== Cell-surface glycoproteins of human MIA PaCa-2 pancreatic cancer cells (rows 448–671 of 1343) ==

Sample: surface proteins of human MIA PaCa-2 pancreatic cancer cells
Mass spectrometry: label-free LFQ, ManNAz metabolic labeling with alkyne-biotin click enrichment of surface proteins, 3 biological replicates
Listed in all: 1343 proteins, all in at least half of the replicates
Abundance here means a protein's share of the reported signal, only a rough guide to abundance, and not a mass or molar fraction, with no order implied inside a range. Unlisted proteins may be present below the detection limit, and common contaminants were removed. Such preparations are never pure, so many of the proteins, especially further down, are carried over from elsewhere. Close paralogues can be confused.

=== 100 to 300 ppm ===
Symbol,Accession,Protein name,Usual location
CLDND1,Q9NY35,Claudin domain-containing protein 1,cell junction and tight junction
CPT1A,P50416,"Carnitine O-palmitoyltransferase 1, liver isoform",mitochondrion
DOCK11,Q5JSL3,Dedicator of cytokinesis protein 11,
EIF5A/EIF5A2/EIF5AL1,P63241,Eukaryotic translation initiation factor 5A-1,cytoplasm and nucleus
FECH,P22830,"Ferrochelatase, mitochondrial",mitochondrion
GPD2,P43304,"Glycerol-3-phosphate dehydrogenase, mitochondrial",mitochondrion
GPX8,Q8TED1,Probable glutathione peroxidase 8,membrane
JAK1,P23458,Tyrosine-protein kinase JAK1,endomembrane system
MYORG,Q6NSJ0,Myogenesis-regulating glycosidase,nucleus and endoplasmic reticulum
NUP93,Q8N1F7,Nuclear pore complex protein Nup93,nucleus and nuclear pore complex
PLPP2,O43688,Phospholipid phosphatase 2,membrane and cell membrane
PPP2R2A,P63151,Serine/threonine-protein phosphatase 2A 55 kDa regulatory subunit B alpha isoform,
RPL6,Q02878,Large ribosomal subunit protein eL6,cytoplasm and cytosol
RPS4X,P62701,"Small ribosomal subunit protein eS4, X isoform",cytoplasm and nucleus
SCAMP3,O14828,Secretory carrier-associated membrane protein 3,membrane
SMPD4,Q9NXE4,Sphingomyelin phosphodiesterase 4,endoplasmic reticulum and Golgi
SSR3,Q9UNL2,Translocon-associated protein subunit gamma,endoplasmic reticulum

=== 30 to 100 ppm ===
Symbol,Protein id,Name,Usual location
ABCA3,Q99758,Phospholipid-transporting ATPase ABCA3,endosome and multivesicular body membrane
ABCA8,O94911,ABC-type organic anion transporter ABCA8,cell membrane and basolateral cell membrane
ABCB10,Q9NRK6,"ATP-binding cassette sub-family B member 10, mitochondrial",mitochondrion
ABCC2,Q92887,ATP-binding cassette sub-family C member 2,apical cell membrane
ABHD14B,Q96IU4,Putative protein-lysine deacylase ABHD14B,cytoplasm and nucleus
ABHD16A,O95870,Phosphatidylserine lipase ABHD16A,membrane
ACACB,O00763,Acetyl-CoA carboxylase 2,mitochondrion
ACAD9,Q9H845,"Complex I assembly factor ACAD9, mitochondrial",mitochondrion
ACADM,P11310,"Medium-chain specific acyl-CoA dehydrogenase, mitochondrial",mitochondrion
ACSL4,O60488,Long-chain-fatty-acid--CoA ligase 4,mitochondrion and peroxisome
ACTR2,P61160,Actin-related protein 2,cytoplasm and cytoskeleton
ACVR1,Q04771,Activin receptor type-1,membrane
ADAM22,Q9P0K1,Disintegrin and metalloproteinase domain-containing protein 22,cell membrane and cell projection
ADCY3,O60266,Adenylate cyclase type 3,cell membrane and cytoplasm
ADCY7,P51828,Adenylate cyclase type 7,membrane
ADCY9,O60503,Adenylate cyclase type 9,cell membrane
ADGRE2,Q9UHX3,Adhesion G protein-coupled receptor E2,cell membrane and cell projection
ADGRL1,O94910,Adhesion G protein-coupled receptor L1,cell membrane and cell projection
AGPAT5,Q9NUQ2,1-acyl-sn-glycerol-3-phosphate acyltransferase epsilon,endoplasmic reticulum and nucleus
AGRN,O00468,Agrin,secreted and extracellular space
AHSA1,O95433,Activator of 90 kDa heat shock protein ATPase homolog 1,cytoplasm and cytosol
ANGPTL4,Q9BY76,Angiopoietin-related protein 4,secreted and extracellular space
ANKRD50,Q9ULJ7,Ankyrin repeat domain-containing protein 50,endosome
ANPEP,P15144,Aminopeptidase N,cell membrane
ATP11B,Q9Y2G3,Phospholipid-transporting ATPase IF,recycling endosome membrane and early endosome
ATP13A3,Q9H7F0,Polyamine-transporting ATPase 13A3,recycling endosome membrane and early endosome membrane
ATP5F1C,P36542,"ATP synthase F(1) complex subunit gamma, mitochondrial",mitochondrion
ATP5MF,P56134,"ATP synthase F(0) complex subunit f, mitochondrial",mitochondrion
ATP5PO,P48047,"ATP synthase peripheral stalk subunit OSCP, mitochondrial",mitochondrion
BMPR1A,P36894,Bone morphogenetic protein receptor type-1A,cell membrane and cell surface
CACHD1,Q5VU97,VWFA and cache domain-containing protein 1,membrane
CANX,P27824,Calnexin,endoplasmic reticulum and mitochondrion
CCT5,P48643,T-complex protein 1 subunit epsilon,cytoplasm and cytoskeleton
CCT6A,P40227,T-complex protein 1 subunit zeta,cytoplasm
CCT8,P50990,T-complex protein 1 subunit theta,cytoplasm and cytoskeleton
CD9,P21926,CD9 antigen,cell membrane and membrane
CLCN3/CLCN5/CLCN4,P51790,H(+)/Cl(-) exchange transporter 3,early endosome membrane and late endosome membrane
CLDN11,O75508,Claudin-11,cell junction and tight junction
CLU,P10909,Clusterin,secreted and cytoplasm
CNNM1,Q9NRU3,Metal transporter CNNM1,cell membrane
CNNM2,Q9H8M5,Metal transporter CNNM2,cell membrane
CNP,P09543,"2',3'-cyclic-nucleotide 3'-phosphodiesterase",membrane and melanosome
COQ8A,Q8NI60,"Atypical kinase COQ8A, mitochondrial",mitochondrion
CREBBP,Q92793,CREB-binding protein,cytoplasm and nucleus
CRIP2,P52943,Cysteine-rich protein 2,
CRISPLD2,Q9H0B8,Cysteine-rich secretory protein LCCL domain-containing 2,secreted
CTPS1,P17812,CTP synthase 1,cytoplasm and cytosol
CTSB,P07858,Cathepsin B,lysosome and melanosome
CYC1,P08574,"Cytochrome c1, heme protein, mitochondrial",mitochondrion
DDR1,Q08345,Epithelial discoidin domain-containing receptor 1,cell membrane and secreted
DDX19B/DDX19A,Q9UMR2,ATP-dependent RNA helicase DDX19B,cytoplasm and nucleus
DECR1,Q16698,"2,4-dienoyl-CoA reductase [(3E)-enoyl-CoA-producing], mitochondrial",mitochondrion
DHRS7B,Q6IAN0,Dehydrogenase/reductase SDR family member 7B,endoplasmic reticulum
DLD,P09622,"Dihydrolipoyl dehydrogenase, mitochondrial",mitochondrion and nucleus
DNAJC11,Q9NVH1,DnaJ homolog subfamily C member 11,mitochondrion
DPM1,O60762,Dolichol-phosphate mannosyltransferase subunit 1,endoplasmic reticulum
DSP,P15924,Desmoplakin,cell junction and desmosome
EARS2,Q5JPH6,"Nondiscriminating glutamyl-tRNA synthetase EARS2, mitochondrial",mitochondrion
EEF1A2,Q05639,Elongation factor 1-alpha 2,endoplasmic reticulum
EHD1,Q9H4M9,EH domain-containing protein 1,recycling endosome membrane and early endosome membrane
EIF4G2,P78344,Eukaryotic translation initiation factor 4 gamma 2,
ELOVL5,Q9NYP7,Very long chain fatty acid elongase 5,endoplasmic reticulum and cell projection
EXOC4,Q96A65,Exocyst complex component 4,midbody and midbody ring
F11R,Q9Y624,Junctional adhesion molecule A,cell junction and tight junction
FADS1,O60427,Acyl-CoA (8-3)-desaturase,endoplasmic reticulum and mitochondrion
FAF2,Q96CS3,FAS-associated factor 2,cytoplasm and lipid droplet
FAM171A2,A8MVW0,Protein FAM171A2,membrane
FARSA,Q9Y285,Phenylalanine--tRNA ligase alpha subunit,cytoplasm
FASTKD5,Q7L8L6,"FAST kinase domain-containing protein 5, mitochondrial",mitochondrion
FAU,P62861,Ubiquitin-like FUBI-ribosomal protein eS30 fusion protein,cytoplasm and nucleus
FGFR1,P11362,Fibroblast growth factor receptor 1,cell membrane and nucleus
FLNA,P21333,Filamin-A,cytoplasm and cell cortex
GART,P22102,Trifunctional purine biosynthetic protein adenosine-3,
GIGYF2,Q6Y7W6,GRB10-interacting GYF protein 2,
GLG1,Q92896,Golgi apparatus protein 1,Golgi and cytoplasm
GNA13,Q14344,Guanine nucleotide-binding protein subunit alpha-13,cell membrane and melanosome
GNAI2,P04899,Guanine nucleotide-binding protein G(i) subunit alpha-2,cytoplasm and cytoskeleton
GPR107,Q5VW38,Protein GPR107,cell membrane and Golgi
GSTK1,Q9Y2Q3,Glutathione S-transferase kappa 1,peroxisome
H1-0,P07305,Histone H1.0,nucleus and chromosome
H2AC7/H2AC20/H2AC25/…,P20671,Histone H2A type 1-D,nucleus and chromosome
H3-3A/H3-7/H3-5/…,P84243,Histone H3.3,nucleus and chromosome
HNRNPU,Q00839,Heterogeneous nuclear ribonucleoprotein U,nucleus and chromosome
HSDL1,Q3SXM5,Inactive hydroxysteroid dehydrogenase-like protein 1,mitochondrion
HSPA5,P11021,Endoplasmic reticulum chaperone BiP,endoplasmic reticulum and melanosome
HSPA8,P11142,Heat shock cognate 71 kDa protein,cytoplasm and melanosome
HSPB1,P04792,Heat shock protein beta-1,cytoplasm and nucleus
IARS2,Q9NSE4,"Isoleucine--tRNA ligase, mitochondrial",mitochondrion
ICOSLG,O75144,ICOS ligand,cell membrane
ILVBL,A1L0T0,2-hydroxyacyl-CoA lyase 2,endoplasmic reticulum
IPO9,Q96P70,Importin-9,cytoplasm and nucleus
JAG2,Q9Y219,Protein jagged-2,membrane
JUP,P14923,Junction plakoglobin,cell junction and adherens junction
KIDINS220,Q9ULH0,Kinase D-interacting substrate of 220 kDa,membrane and late endosome
KPNA2,P52292,Importin subunit alpha-1,cytoplasm and nucleus
LASP1,Q14847,LIM and SH3 domain protein 1,cytoplasm and cell cortex
LBR,Q14739,Delta(14)-sterol reductase LBR,nucleus and endoplasmic reticulum
LDHA,P00338,L-lactate dehydrogenase A chain,cytoplasm
LGALS3,P17931,Galectin-3,cytoplasm and nucleus
LGALS8,O00214,Galectin-8,cytoplasmic vesicle and cytoplasm
LPCAT1,Q8NF37,Lysophosphatidylcholine acyltransferase 1,endoplasmic reticulum and Golgi
LRFN3,Q9BTN0,Leucine-rich repeat and fibronectin type-III domain-containing protein 3,cell membrane and cell projection
LRFN4,Q6PJG9,Leucine-rich repeat and fibronectin type-III domain-containing protein 4,membrane
LRP4,O75096,Low-density lipoprotein receptor-related protein 4,cell membrane
LRRC4B,Q9NT99,Leucine-rich repeat-containing protein 4B,membrane and presynaptic cell membrane
LRRC8B,Q6P9F7,Volume-regulated anion channel subunit LRRC8B,cell membrane and endoplasmic reticulum
LTN1,O94822,E3 ubiquitin-protein ligase listerin,cytoplasm and cytosol
MAIP1,Q8WWC4,"m-AAA protease-interacting protein 1, mitochondrial",mitochondrion
MAP2K3,P46734,Dual specificity mitogen-activated protein kinase kinase 3,
MAP2K7,O14733,Dual specificity mitogen-activated protein kinase kinase 7,nucleus and cytoplasm
MBNL2,Q5VZF2,Muscleblind-like protein 2,nucleus and cytoplasm
MED15,Q96RN5,Mediator of RNA polymerase II transcription subunit 15,cytoplasm and nucleus
MERTK,Q12866,Tyrosine-protein kinase Mer,cell membrane
MFGE8,Q08431,Lactadherin,membrane and secreted
MON2,Q7Z3U7,Protein MON2 homolog,early endosome membrane
MYADM,Q96S97,Myeloid-associated differentiation marker,membrane
NAMPT,P43490,Nicotinamide phosphoribosyltransferase,nucleus and cytoplasm
NCLN,Q969V3,BOS complex subunit NCLN,endoplasmic reticulum
NEK7,Q8TDX7,Serine/threonine-protein kinase Nek7,nucleus and cytoplasm
NEO1,Q92859,Neogenin,cell membrane
NGFR,P08138,Tumor necrosis factor receptor superfamily member 16,cell membrane and cytoplasm
NIBAN2,Q96TA1,Protein Niban 2,cytoplasm and cytosol
NLGN2,Q8NFZ4,Neuroligin-2,cell membrane and postsynaptic cell membrane
NMD3,Q96D46,60S ribosomal export protein NMD3,cytoplasm and nucleus
OCLN,Q16625,Occludin,cell membrane and cell junction
ORC4,O43929,Origin recognition complex subunit 4,nucleus
PACC1,Q9H813,Proton-activated chloride channel,cell membrane
PAPOLG,Q9BWT3,Poly(A) polymerase gamma,nucleus
PARL,Q9H300,"Presenilin-associated rhomboid-like protein, mitochondrial",mitochondrion and nucleus
PCBP1,Q15365,Poly(rC)-binding protein 1,nucleus and cytoplasm
PEX3,P56589,Peroxisomal biogenesis factor 3,peroxisome
PLEC,Q15149,Plectin,cytoplasm and cytoskeleton
PPA1,Q15181,Inorganic pyrophosphatase,cytoplasm
PRPS2,P11908,Ribose-phosphate pyrophosphokinase 2,
PTGES2,Q9H7Z7,Prostaglandin E synthase 2,Golgi and cytoplasm
PTPMT1,Q8WUK0,Phosphatidylglycerophosphatase and protein-tyrosine phosphatase 1,mitochondrion
PTPN1,P18031,Tyrosine-protein phosphatase non-receptor type 1,endoplasmic reticulum
PTPN12,Q05209,Tyrosine-protein phosphatase non-receptor type 12,cytoplasm and cell junction
PTPRS,Q13332,Receptor-type tyrosine-protein phosphatase S,cell membrane and cell projection
PUM1,Q14671,Pumilio homolog 1,cytoplasm and p-body
PYCR2,Q96C36,Pyrroline-5-carboxylate reductase 2,cytoplasm and mitochondrion
QSOX2,Q6ZRP7,Sulfhydryl oxidase 2,membrane and secreted
RAB13,P51153,Ras-related protein Rab-13,cell membrane and cytoplasmic vesicle membrane
RAB34,Q9BZG1,Ras-related protein Rab-34,cytoplasm and Golgi
RAC1/RAC3/RAC2,P63000,Ras-related C3 botulinum toxin substrate 1,cell membrane and melanosome
RAP1A/RAP1B/RAP1BL,P62834,Ras-related protein Rap-1A,cell membrane and cytoplasm
RFC3,P40938,Replication factor C subunit 3,nucleus
RFC5,P40937,Replication factor C subunit 5,nucleus
RGMB,Q6NW40,Repulsive guidance molecule B,cell membrane and membrane raft
RIN1,Q13671,Ras and Rab interactor 1,cytoplasm and membrane
RPL12,P30050,Large ribosomal subunit protein uL11,cytoplasm
RPL3,P39023,Large ribosomal subunit protein uL3,nucleus and nucleolus
RPL35,P42766,Large ribosomal subunit protein uL29,cytoplasm
RPL5,P46777,Large ribosomal subunit protein uL18,cytoplasm and nucleus
RPS13,P62277,Small ribosomal subunit protein uS15,cytoplasm and nucleus
RPS15A,P62244,Small ribosomal subunit protein uS8,cytoplasm and nucleus
RRBP1,Q9P2E9,Ribosome-binding protein 1,endoplasmic reticulum
RTCB,Q9Y3I0,RNA-splicing ligase RtcB homolog,nucleus and cytoplasm
S100A10,P60903,Protein S100-A10,
S100A11,P31949,Protein S100-A11,cytoplasm and nucleus
SAMHD1,Q9Y3Z3,Deoxynucleoside triphosphate triphosphohydrolase SAMHD1,nucleus and chromosome
SERPINE2,P07093,Glia-derived nexin,secreted and extracellular space
SLC12A6,Q9UHW9,Solute carrier family 12 member 6,cell membrane and basolateral cell membrane
SLC20A2,Q08357,Sodium-dependent phosphate transporter 2,cell membrane and apical cell membrane
SLC23A2,Q9UGH3,Solute carrier family 23 member 2,cell membrane
SLC25A10,Q9UBX3,Mitochondrial dicarboxylate carrier,mitochondrion
SLC25A12,O75746,"Electrogenic aspartate/glutamate antiporter SLC25A12, mitochondrial",mitochondrion
SLC25A15,Q9Y619,Mitochondrial ornithine transporter 1,mitochondrion
SLC25A19,Q9HC21,Mitochondrial thiamine pyrophosphate carrier,mitochondrion
SLC25A22,Q9H936,Mitochondrial glutamate carrier 1,mitochondrion
SLC26A6,Q9BXS9,Solute carrier family 26 member 6,cell membrane and apical cell membrane
SLC43A1,O75387,Large neutral amino acids transporter small subunit 3,cell membrane and apical cell membrane
SLC43A2,Q8N370,Large neutral amino acids transporter small subunit 4,cell membrane and basolateral cell membrane
SLC4A11,Q8NBS3,Solute carrier family 4 member 11,cell membrane and basolateral cell membrane
SLC6A6,P31641,Sodium- and chloride-dependent taurine transporter,cell membrane
SLC6A9,P48067,Sodium- and chloride-dependent glycine transporter 1,cell membrane
SLC9A1,P19634,Sodium/hydrogen exchanger 1,cell membrane and basolateral cell membrane
SLC9A6,Q92581,Sodium/hydrogen exchanger 6,endosome membrane and recycling endosome membrane
SRPRB,Q9Y5M8,Signal recognition particle receptor subunit beta,endoplasmic reticulum
SRR,Q9GZT4,Serine racemase,
STEAP3,Q658P3,Metalloreductase STEAP3,endosome membrane
TBCD,Q9BTW9,Tubulin-specific chaperone D,cell junction and tight junction
TBRG4,Q969Z0,FAST kinase domain-containing protein 4,mitochondrion
TCP1,P17987,T-complex protein 1 subunit alpha,cytoplasm and cytosol
TIMM23/TIMM23B,O14925,Mitochondrial import inner membrane translocase subunit Tim23,mitochondrion
TIMM50,Q3ZCQ8,Mitochondrial import inner membrane translocase subunit TIM50,mitochondrion and nucleus
TIMMDC1,Q9NPL8,"Complex I assembly factor TIMMDC1, mitochondrial",mitochondrion
TLR5,O60602,Toll-like receptor 5,cell membrane
TMEM161A,Q9NX61,Transmembrane protein 161A,membrane
TMEM248,Q9NWD8,Transmembrane protein 248,membrane
TMEM41B,Q5BJD5,Transmembrane protein 41B,endoplasmic reticulum and endomembrane system
TPP1,O14773,Tripeptidyl-peptidase 1,lysosome and melanosome
TRAPPC5,Q8IUR0,Trafficking protein particle complex subunit 5,Golgi and endoplasmic reticulum
TRIM24,O15164,Transcription intermediary factor 1-alpha,nucleus and cytoplasm
TRIP13,Q15645,Pachytene checkpoint protein 2 homolog,
TSPAN14,Q8NG11,Tetraspanin-14,cell membrane
TUBB8,Q3ZCM7,Tubulin beta-8 chain,cytoplasm and cytoskeleton
TUBGCP2,Q9BSJ2,Gamma-tubulin complex component 2,cytoplasm and cytoskeleton
TXN,P10599,Thioredoxin,nucleus and cytoplasm
UBA1,P22314,Ubiquitin-like modifier-activating enzyme 1,cytoplasm and mitochondrion
UGDH,O60701,UDP-glucose 6-dehydrogenase,
USP9X,Q93008,Ubiquitin carboxyl-terminal hydrolase 9X,cytoplasm and cytosol
VAT1,Q99536,Synaptic vesicle membrane protein VAT-1 homolog,cytoplasm and mitochondrion
VDAC3,Q9Y277,Non-selective voltage-gated ion channel VDAC3,mitochondrion and membrane
VKORC1,Q9BQB6,Vitamin K epoxide reductase complex subunit 1,endoplasmic reticulum
XRN2,Q9H0D6,5'-3' exoribonuclease 2,nucleus and nucleolus
ZMPSTE24,O75844,CAAX prenyl protease 1 homolog,endoplasmic reticulum and nucleus